# RPL32, Large ribosomal subunit protein eL32 in Macaca fascicularis [Q76KA3]

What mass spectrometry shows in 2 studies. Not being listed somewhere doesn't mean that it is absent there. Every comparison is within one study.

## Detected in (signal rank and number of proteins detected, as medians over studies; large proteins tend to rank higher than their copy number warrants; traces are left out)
- liver: no. 580 of 4300 (1 study)
- cerebral cortex: no. 1600 of 5300 (1 study)
- spinal cord: no. 1700 of 5200 (1 study)